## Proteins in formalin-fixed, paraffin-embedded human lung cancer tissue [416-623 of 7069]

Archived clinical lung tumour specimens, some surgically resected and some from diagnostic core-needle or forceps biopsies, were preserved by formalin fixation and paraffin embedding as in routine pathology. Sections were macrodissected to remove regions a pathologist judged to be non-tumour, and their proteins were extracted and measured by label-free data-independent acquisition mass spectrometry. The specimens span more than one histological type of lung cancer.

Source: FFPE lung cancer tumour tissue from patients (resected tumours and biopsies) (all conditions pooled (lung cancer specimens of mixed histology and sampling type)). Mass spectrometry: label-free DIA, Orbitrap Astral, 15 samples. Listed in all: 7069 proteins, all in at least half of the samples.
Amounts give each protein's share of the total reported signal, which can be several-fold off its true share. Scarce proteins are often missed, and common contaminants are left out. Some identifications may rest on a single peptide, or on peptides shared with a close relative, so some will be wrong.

| rank | gene name | protein id | protein name | amount (%) | detected in |
| --- | --- | --- | --- | --- | --- |
| 416 | JCHAIN | P01591 | Immunoglobulin J chain | 0.032 | 15/15 |
| 417 | RPS21 | P63220 | Small ribosomal subunit protein eS21 | 0.032 | 15/15 |
| 418 | PHB2 | Q99623 | Prohibitin-2 | 0.032 | 15/15 |
| 419 | DLD | P09622 | Dihydrolipoyl dehydrogenase, mitochondrial | 0.032 | 15/15 |
| 420 | COX4I1 | P13073 | Cytochrome c oxidase subunit 4 isoform 1, mitochondrial | 0.032 | 15/15 |
| 421 | SRC | P12931 | Proto-oncogene tyrosine-protein kinase Src | 0.032 | 15/15 |
| 422 | RPL18 | Q07020 | Large ribosomal subunit protein eL18 | 0.032 | 15/15 |
| 423 | LAP3 | P28838 | Cytosol aminopeptidase | 0.032 | 15/15 |
| 424 | TYMP | P19971 | Thymidine phosphorylase | 0.032 | 15/15 |
| 425 | RPL13 | P26373 | Large ribosomal subunit protein eL13 | 0.032 | 15/15 |
| 426 | CAVIN1 | Q6NZI2 | Caveolae-associated protein 1 | 0.031 | 15/15 |
| 427 | MRPL28 | Q13084 | Large ribosomal subunit protein bL28m | 0.031 | 15/15 |
| 428 | LATS2 | Q9NRM7 | Serine/threonine-protein kinase LATS2 | 0.031 | 10/15 |
| 429 | SUMO2 | P61956 | Small ubiquitin-related modifier 2 | 0.031 | 15/15 |
| 430 | PSMA5 | P28066 | Proteasome subunit alpha type-5 | 0.031 | 15/15 |
| 431 | GLUD1 | P00367 | Glutamate dehydrogenase 1, mitochondrial | 0.031 | 15/15 |
| 432 | RHOA | P61586 | Transforming protein RhoA | 0.031 | 15/15 |
| 433 | PSMA1 | P25786 | Proteasome subunit alpha type-1 | 0.031 | 15/15 |
| 434 | RAB5C | P51148 | Ras-related protein Rab-5C | 0.031 | 15/15 |
| 435 | RBMX | P38159 | RNA-binding motif protein, X chromosome | 0.031 | 15/15 |
| 436 | AKR1B1 | P15121 | Aldo-keto reductase family 1 member B1 | 0.031 | 15/15 |
| 437 | PLP2 | Q04941 | Proteolipid protein 2 | 0.031 | 15/15 |
| 438 | IGKV4-1 | P06312 | Immunoglobulin kappa variable 4-1 | 0.031 | 15/15 |
| 439 | EEF1B2 | P24534 | Elongation factor 1-beta | 0.031 | 15/15 |
| 440 | DDOST | P39656 | Dolichyl-diphosphooligosaccharide--protein glycosyltransferase 48 kDa subunit | 0.031 | 15/15 |
| 441 | UBE2N | P61088 | Ubiquitin-conjugating enzyme E2 N | 0.031 | 15/15 |
| 442 | PGAM1 | P18669 | Phosphoglycerate mutase 1 | 0.031 | 15/15 |
| 443 | HINT1 | P49773 | Adenosine 5'-monophosphoramidase HINT1 | 0.03 | 15/15 |
| 444 | SRSF3 | P84103 | Serine/arginine-rich splicing factor 3 | 0.03 | 15/15 |
| 445 | CRIP2 | P52943 | Cysteine-rich protein 2 | 0.03 | 15/15 |
| 446 | UQCRC1 | P31930 | Cytochrome b-c1 complex subunit 1, mitochondrial | 0.03 | 15/15 |
| 447 | ASS1 | P00966 | Argininosuccinate synthase | 0.03 | 15/15 |
| 448 | ATP5F1D | P30049 | ATP synthase F(1) complex subunit delta, mitochondrial | 0.03 | 15/15 |
| 449 | PRPF19 | Q9UMS4 | Pre-mRNA-processing factor 19 | 0.03 | 15/15 |
| 450 | SEC22B | O75396 | Vesicle-trafficking protein SEC22b | 0.03 | 15/15 |
| 451 | ITGB1 | P05556 | Integrin beta-1 | 0.03 | 15/15 |
| 452 | RHOC | P08134 | Rho-related GTP-binding protein RhoC | 0.03 | 13/15 |
| 453 | PDLIM1 | O00151 | PDZ and LIM domain protein 1 | 0.03 | 15/15 |
| 454 | CTSZ | Q9UBR2 | Cathepsin Z | 0.03 | 15/15 |
| 455 | EIF4H | Q15056 | Eukaryotic translation initiation factor 4H | 0.03 | 15/15 |
| 456 | SLC25A5 | P05141 | ADP/ATP translocase 2 | 0.03 | 15/15 |
| 457 | H2BC1 | Q96A08 | Histone H2B type 1-A | 0.03 | 15/15 |
| 458 | RPL34 | P49207 | Large ribosomal subunit protein eL34 | 0.03 | 15/15 |
| 459 | PYGB | P11216 | Glycogen phosphorylase, brain form | 0.029 | 15/15 |
| 460 | APOE | P02649 | Apolipoprotein E | 0.029 | 15/15 |
| 461 | SYAP1 | Q96A49 | Synapse-associated protein 1 | 0.029 | 15/15 |
| 462 | SLPI | P03973 | Antileukoproteinase | 0.029 | 15/15 |
| 463 | PGRMC1 | O00264 | Membrane-associated progesterone receptor component 1 | 0.029 | 15/15 |
| 464 | HSD17B10 | Q99714 | 3-hydroxyacyl-CoA dehydrogenase type-2 | 0.029 | 15/15 |
| 465 | CCT3 | P49368 | T-complex protein 1 subunit gamma | 0.029 | 15/15 |
| 466 | SAMHD1 | Q9Y3Z3 | Deoxynucleoside triphosphate triphosphohydrolase SAMHD1 | 0.029 | 15/15 |
| 467 | LGALS3BP | Q08380 | Galectin-3-binding protein | 0.029 | 15/15 |
| 468 | KHSRP | Q92945 | Far upstream element-binding protein 2 | 0.029 | 15/15 |
| 469 | ARPC5 | O15511 | Actin-related protein 2/3 complex subunit 5 | 0.028 | 15/15 |
| 470 | RPS26 | P62854 | Small ribosomal subunit protein eS26 | 0.028 | 15/15 |
| 471 | CKAP4 | Q07065 | Cytoskeleton-associated protein 4 | 0.028 | 15/15 |
| 472 | RCC1 | P18754 | Regulator of chromosome condensation | 0.028 | 15/15 |
| 473 | RNH1 | P13489 | Ribonuclease inhibitor | 0.028 | 15/15 |
| 474 | IGLV1-47 | P01700 | Immunoglobulin lambda variable 1-47 | 0.028 | 15/15 |
| 475 | HMGB2 | P26583 | High mobility group protein B2 | 0.028 | 15/15 |
| 476 | PSMB1 | P20618 | Proteasome subunit beta type-1 | 0.028 | 15/15 |
| 477 | LMNB2 | Q03252 | Lamin-B2 | 0.028 | 15/15 |
| 478 | FBP1 | P09467 | Fructose-1,6-bisphosphatase 1 | 0.028 | 15/15 |
| 479 | DPT | Q07507 | Dermatopontin | 0.028 | 15/15 |
| 480 | IGHG3 | P01860 | Immunoglobulin heavy constant gamma 3 | 0.028 | 15/15 |
| 481 | GSR | P00390 | Glutathione reductase, mitochondrial | 0.028 | 15/15 |
| 482 | AHSA1 | O95433 | Activator of 90 kDa heat shock protein ATPase homolog 1 | 0.027 | 15/15 |
| 483 | ELANE | P08246 | Neutrophil elastase | 0.027 | 15/15 |
| 484 | RRBP1 | Q9P2E9 | Ribosome-binding protein 1 | 0.027 | 15/15 |
| 485 | HSPG2 | P98160 | Basement membrane-specific heparan sulfate proteoglycan core protein | 0.027 | 15/15 |
| 486 | ABHD14B | Q96IU4 | Putative protein-lysine deacylase ABHD14B | 0.027 | 15/15 |
| 487 | S100A13 | Q99584 | Protein S100-A13 | 0.027 | 15/15 |
| 488 | DYNC1H1 | Q14204 | Cytoplasmic dynein 1 heavy chain 1 | 0.027 | 15/15 |
| 489 | VDAC2 | P45880 | Non-selective voltage-gated ion channel VDAC2 | 0.027 | 15/15 |
| 490 | ELOC | Q15369 | Elongin-C | 0.027 | 15/15 |
| 491 | AHCY | P23526 | Adenosylhomocysteinase | 0.027 | 15/15 |
| 492 | RPS15 | P62841 | Small ribosomal subunit protein uS19 | 0.027 | 15/15 |
| 493 | RPL21 | P46778 | Large ribosomal subunit protein eL21 | 0.027 | 15/15 |
| 494 | PSMA3 | P25788 | Proteasome subunit alpha type-3 | 0.027 | 15/15 |
| 495 | UQCRB | P14927 | Cytochrome b-c1 complex subunit 7 | 0.027 | 15/15 |
| 496 | NSF | P46459 | Vesicle-fusing ATPase | 0.027 | 15/15 |
| 497 | STIP1 | P31948 | Stress-induced-phosphoprotein 1 | 0.027 | 15/15 |
| 498 | DHX9 | Q08211 | ATP-dependent RNA helicase A | 0.027 | 15/15 |
| 499 | RPL35 | P42766 | Large ribosomal subunit protein uL29 | 0.027 | 15/15 |
| 500 | RPL14 | P50914 | Large ribosomal subunit protein eL14 | 0.027 | 15/15 |
| 501 | ARL8A | Q96BM9 | ADP-ribosylation factor-like protein 8A | 0.026 | 15/15 |
| 502 | ADAR | P55265 | Double-stranded RNA-specific adenosine deaminase | 0.026 | 15/15 |
| 503 | NUBP2 | Q9Y5Y2 | Cytosolic Fe-S cluster assembly factor NUBP2 | 0.026 | 15/15 |
| 504 | RPL18A | Q02543 | Large ribosomal subunit protein eL20 | 0.026 | 15/15 |
| 505 | ATP1A1 | P05023 | Sodium/potassium-transporting ATPase subunit alpha-1 | 0.026 | 15/15 |
| 506 | TUBA4A | P68366 | Tubulin alpha-4A chain | 0.026 | 15/15 |
| 507 | CCT8 | P50990 | T-complex protein 1 subunit theta | 0.026 | 15/15 |
| 508 | CD9 | P21926 | CD9 antigen | 0.026 | 15/15 |
| 509 | RPL5 | P46777 | Large ribosomal subunit protein uL18 | 0.026 | 15/15 |
| 510 | RPL38 | P63173 | Large ribosomal subunit protein eL38 | 0.026 | 15/15 |
| 511 | VPS52 | Q8N1B4 | Vacuolar protein sorting-associated protein 52 homolog | 0.026 | 15/15 |
| 512 | LCK | P06239 | Tyrosine-protein kinase Lck | 0.026 | 12/15 |
| 513 | CHCHD3 | Q9NX63 | MICOS complex subunit MIC19 | 0.026 | 15/15 |
| 514 | RPL28 | P46779 | Large ribosomal subunit protein eL28 | 0.026 | 15/15 |
| 515 | SNRPG | P62308 | Small nuclear ribonucleoprotein G | 0.026 | 15/15 |
| 516 | RALGAPB | Q86X10 | Ral GTPase-activating protein subunit beta | 0.026 | 15/15 |
| 517 | ZSWIM8 | A7E2V4 | Zinc finger SWIM domain-containing protein 8 | 0.026 | 15/15 |
| 518 | KPNA6 | O60684 | Importin subunit alpha-7 | 0.026 | 15/15 |
| 519 | GPX1 | P07203 | Glutathione peroxidase 1 | 0.026 | 15/15 |
| 520 | GNG12 | Q9UBI6 | Guanine nucleotide-binding protein G(I)/G(S)/G(O) subunit gamma-12 | 0.025 | 15/15 |
| 521 | ACO2 | Q99798 | Aconitate hydratase, mitochondrial | 0.025 | 15/15 |
| 522 | TMEM43 | Q9BTV4 | Transmembrane protein 43 | 0.025 | 15/15 |
| 523 | RPL22 | P35268 | Large ribosomal subunit protein eL22 | 0.025 | 10/15 |
| 524 | CNN1 | P51911 | Calponin-1 | 0.025 | 15/15 |
| 525 | ATP5PD | O75947 | ATP synthase peripheral stalk subunit d, mitochondrial | 0.025 | 15/15 |
| 526 | PSME2 | Q9UL46 | Proteasome activator complex subunit 2 | 0.025 | 15/15 |
| 527 | SEPTIN2 | Q15019 | Septin-2 | 0.025 | 15/15 |
| 528 | DDX46 | Q7L014 | Probable ATP-dependent RNA helicase DDX46 | 0.025 | 15/15 |
| 529 | ECH1 | Q13011 | Delta(3,5)-Delta(2,4)-dienoyl-CoA isomerase, mitochondrial | 0.025 | 15/15 |
| 530 | RPL6 | Q02878 | Large ribosomal subunit protein eL6 | 0.025 | 15/15 |
| 531 | HNRNPF | P52597 | Heterogeneous nuclear ribonucleoprotein F | 0.025 | 15/15 |
| 532 | WARS1 | P23381 | Tryptophan--tRNA ligase, cytoplasmic | 0.025 | 15/15 |
| 533 | ITGA8 | P53708 | Integrin alpha-8 | 0.025 | 12/15 |
| 534 | APOA4 | P06727 | Apolipoprotein A-IV | 0.025 | 15/15 |
| 535 | RPS23 | P62266 | Small ribosomal subunit protein uS12 | 0.025 | 15/15 |
| 536 | THBS1 | P07996 | Thrombospondin-1 | 0.025 | 15/15 |
| 537 | CCT4 | P50991 | T-complex protein 1 subunit delta | 0.025 | 15/15 |
| 538 | ECHS1 | P30084 | Enoyl-CoA hydratase, mitochondrial | 0.025 | 15/15 |
| 539 | BCAP31 | P51572 | B-cell receptor-associated protein 31 | 0.025 | 15/15 |
| 540 | AMBP | P02760 | Protein AMBP | 0.025 | 15/15 |
| 541 | SDHA | P31040 | Succinate dehydrogenase [ubiquinone] flavoprotein subunit, mitochondrial | 0.025 | 15/15 |
| 542 | HSPA4 | P34932 | Heat shock 70 kDa protein 4 | 0.025 | 15/15 |
| 543 | ADH5 | P11766 | Alcohol dehydrogenase class-3 | 0.025 | 15/15 |
| 544 | UBE2D3 | P61077 | Ubiquitin-conjugating enzyme E2 D3 | 0.025 | 15/15 |
| 545 | PEA15 | Q15121 | Astrocytic phosphoprotein PEA-15 | 0.025 | 15/15 |
| 546 | HNRNPDL | O14979 | Heterogeneous nuclear ribonucleoprotein D-like | 0.025 | 15/15 |
| 547 | CD63 | P08962 | CD63 antigen | 0.025 | 15/15 |
| 548 | TTC4 | O95801 | Tetratricopeptide repeat protein 4 | 0.025 | 15/15 |
| 549 | RALA | P11233 | Ras-related protein Ral-A | 0.025 | 15/15 |
| 550 | UFL1 | O94874 | E3 UFM1-protein ligase 1 | 0.024 | 15/15 |
| 551 | HLA-DOA | P06340 | HLA class II histocompatibility antigen, DO alpha chain | 0.024 | 12/15 |
| 552 | RPL19 | P84098 | Large ribosomal subunit protein eL19 | 0.024 | 15/15 |
| 553 | TSPO | TSPO | translocator protein | 0.024 | 15/15 |
| 554 | PSMB4 | P28070 | Proteasome subunit beta type-4 | 0.024 | 15/15 |
| 555 | HMGN4 | O00479 | High mobility group nucleosome-binding domain-containing protein 4 | 0.024 | 15/15 |
| 556 | CORO1B | Q9BR76 | Coronin-1B | 0.024 | 15/15 |
| 557 | FBLN5 | Q9UBX5 | Fibulin-5 | 0.024 | 15/15 |
| 558 | ATP6V1B2 | P21281 | V-type proton ATPase subunit B, brain isoform | 0.024 | 15/15 |
| 559 | IL18 | Q14116 | Interleukin-18 | 0.024 | 15/15 |
| 560 | SERPINC1 | P01008 | Antithrombin-III | 0.024 | 15/15 |
| 561 | H2AX | P16104 | Histone H2AX | 0.024 | 15/15 |
| 562 | HNRNPH3 | P31942 | Heterogeneous nuclear ribonucleoprotein H3 | 0.024 | 15/15 |
| 563 | AHSG | P02765 | Alpha-2-HS-glycoprotein | 0.024 | 15/15 |
| 564 | MGLL | Q99685 | Monoglyceride lipase | 0.024 | 15/15 |
| 565 | ERH | P84090 | Enhancer of rudimentary homolog | 0.024 | 15/15 |
| 566 | FKBP1A | P62942 | Peptidyl-prolyl cis-trans isomerase FKBP1A | 0.024 | 15/15 |
| 567 | NANS | Q9NR45 | N-acetylneuraminate-9-phosphate synthase | 0.024 | 15/15 |
| 568 | NPC2 | P61916 | NPC intracellular cholesterol transporter 2 | 0.024 | 15/15 |
| 569 | TMED2 | Q15363 | Transmembrane emp24 domain-containing protein 2 | 0.024 | 15/15 |
| 570 | CORO1C | Q9ULV4 | Coronin-1C | 0.024 | 15/15 |
| 571 | RAB14 | P61106 | Ras-related protein Rab-14 | 0.024 | 15/15 |
| 572 | CLTA | P09496 | Clathrin light chain A | 0.024 | 15/15 |
| 573 | CLIC6 | Q96NY7 | Chloride intracellular channel protein 6 | 0.024 | 15/15 |
| 574 | SEPTIN7 | Q16181 | Septin-7 | 0.024 | 15/15 |
| 575 | LSM3 | P62310 | U6 snRNA-associated Sm-like protein LSm3 | 0.023 | 15/15 |
| 576 | RAB6A | P20340 | Ras-related protein Rab-6A | 0.023 | 15/15 |
| 577 | INF2 | Q27J81 | Inverted formin-2 | 0.023 | 15/15 |
| 578 | MCCC2 | Q9HCC0 | Methylcrotonoyl-CoA carboxylase beta chain, mitochondrial | 0.023 | 15/15 |
| 579 | PPP2R1A | P30153 | Serine/threonine-protein phosphatase 2A 65 kDa regulatory subunit A alpha isoform | 0.023 | 15/15 |
| 580 | IGLV2-11 | P01706 | Immunoglobulin lambda variable 2-11 | 0.023 | 13/15 |
| 581 | RPS27 | P42677 | Small ribosomal subunit protein eS27 | 0.023 | 15/15 |
| 582 | CCNL1 | Q9UK58 | Cyclin-L1 | 0.023 | 12/15 |
| 583 | HNRNPAB | Q99729 | Heterogeneous nuclear ribonucleoprotein A/B | 0.023 | 15/15 |
| 584 | LMAN2 | Q12907 | Vesicular integral-membrane protein VIP36 | 0.023 | 15/15 |
| 585 | EHBP1L1 | Q8N3D4 | EH domain-binding protein 1-like protein 1 | 0.023 | 15/15 |
| 586 | BRSK2 | Q8IWQ3 | Serine/threonine-protein kinase BRSK2 | 0.023 | 15/15 |
| 587 | COL8A1 | P27658 | Collagen alpha-1(VIII) chain | 0.023 | 15/15 |
| 588 | NDUFA4 | O00483 | Cytochrome c oxidase subunit NDUFA4 | 0.023 | 15/15 |
| 589 | SNRPA | P09012 | U1 small nuclear ribonucleoprotein A | 0.023 | 15/15 |
| 590 | SPTBN1 | Q01082 | Spectrin beta chain, non-erythrocytic 1 | 0.023 | 15/15 |
| 591 | CAPN2 | P17655 | Calpain-2 catalytic subunit | 0.023 | 15/15 |
| 592 | APOL3 | O95236 | Apolipoprotein L3 | 0.023 | 15/15 |
| 593 | ACAA2 | P42765 | 3-ketoacyl-CoA thiolase, mitochondrial | 0.022 | 15/15 |
| 594 | CD44 | P16070 | CD44 antigen | 0.022 | 15/15 |
| 595 | MZB1 | Q8WU39 | Marginal zone B- and B1-cell-specific protein | 0.022 | 15/15 |
| 596 | SPTAN1 | Q13813 | Spectrin alpha chain, non-erythrocytic 1 | 0.022 | 15/15 |
| 597 | CAPN1 | P07384 | Calpain-1 catalytic subunit | 0.022 | 15/15 |
| 598 | PABPC1 | P11940 | Polyadenylate-binding protein 1 | 0.022 | 15/15 |
| 599 | SSBP1 | Q04837 | Single-stranded DNA-binding protein, mitochondrial | 0.022 | 15/15 |
| 600 | C4BPA | P04003 | C4b-binding protein alpha chain | 0.022 | 15/15 |
| 601 | CCT6A | P40227 | T-complex protein 1 subunit zeta | 0.022 | 15/15 |
| 602 | SND1 | Q7KZF4 | Staphylococcal nuclease domain-containing protein 1 | 0.022 | 15/15 |
| 603 | RBBP4 | Q09028 | Histone-binding protein RBBP4 | 0.022 | 15/15 |
| 604 | TPT1 | P13693 | Translationally-controlled tumor protein | 0.022 | 15/15 |
| 605 | RPL9 | P32969 | Large ribosomal subunit protein uL6 | 0.022 | 15/15 |
| 606 | SF3B6 | Q9Y3B4 | Splicing factor 3B subunit 6 | 0.022 | 15/15 |
| 607 | PSMC3 | P17980 | 26S proteasome regulatory subunit 6A | 0.022 | 15/15 |
| 608 | EIF3A | Q14152 | Eukaryotic translation initiation factor 3 subunit A | 0.022 | 15/15 |
| 609 | S100P | P25815 | Protein S100-P | 0.022 | 15/15 |
| 610 | TBCA | O75347 | Tubulin-specific chaperone A | 0.022 | 15/15 |
| 611 | PSMA7 | O14818 | Proteasome subunit alpha type-7 | 0.022 | 15/15 |
| 612 | YWHAH | Q04917 | 14-3-3 protein eta | 0.022 | 15/15 |
| 613 | H1-10 | Q92522 | Histone H1.10 | 0.022 | 15/15 |
| 614 | AZGP1 | P25311 | Zinc-alpha-2-glycoprotein | 0.022 | 15/15 |
| 615 | ANXA11 | P50995 | Annexin A11 | 0.022 | 15/15 |
| 616 | NACA | NACA | nascent polypeptide associated complex subunit alpha | 0.022 | 15/15 |
| 617 | SFN | P31947 | 14-3-3 protein sigma | 0.022 | 15/15 |
| 618 | DES | P17661 | Desmin | 0.022 | 15/15 |
| 619 | DYNLT5 | Q8N7M0 | Dynein light chain Tctex-type 5 | 0.022 | 11/15 |
| 620 | AK3 | Q9UIJ7 | GTP:AMP phosphotransferase AK3, mitochondrial | 0.022 | 15/15 |
| 621 | APRT | P07741 | Adenine phosphoribosyltransferase | 0.022 | 15/15 |
| 622 | PA2G4 | Q9UQ80 | Proliferation-associated protein 2G4 | 0.022 | 15/15 |
| 623 | RALY | Q9UKM9 | RNA-binding protein Raly | 0.022 | 15/15 |